COL5A2 (Collagen type V alpha 2 chain), Canis lupus

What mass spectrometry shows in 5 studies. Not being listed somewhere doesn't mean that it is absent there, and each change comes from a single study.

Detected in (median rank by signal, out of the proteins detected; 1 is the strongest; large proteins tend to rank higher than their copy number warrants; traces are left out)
- bone: #37 of 110 (1 study)
- endothelial colony-forming cells: #4200 of 7200 (1 study)

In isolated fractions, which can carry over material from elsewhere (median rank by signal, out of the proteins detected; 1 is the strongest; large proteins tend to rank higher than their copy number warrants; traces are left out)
- adipose-derived mesenchymal stem cells, culture medium: #14 of 580 (2 studies, 10 to 19)
- MDCK cells, extracellular vesicles: #60 of 780 (1 study)